**TPP1 Tripeptidyl aminopeptidase in Callithrix jacchus [A0A5F4WDU7]**

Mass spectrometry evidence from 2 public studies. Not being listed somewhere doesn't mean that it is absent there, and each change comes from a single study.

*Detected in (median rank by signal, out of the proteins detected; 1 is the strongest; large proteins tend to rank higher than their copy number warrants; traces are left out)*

* testis | #430 of 2500 (1 study)
* testicular peritubular cells | #1400 of 2200 (1 study)

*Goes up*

* bleomycin (25 µg/ml, 24 h, analysed after 10 days) vs DMSO vehicle [immortalized marmoset testicular peritubular cells (iMKTPC) in culture]: 2.6× (n=4)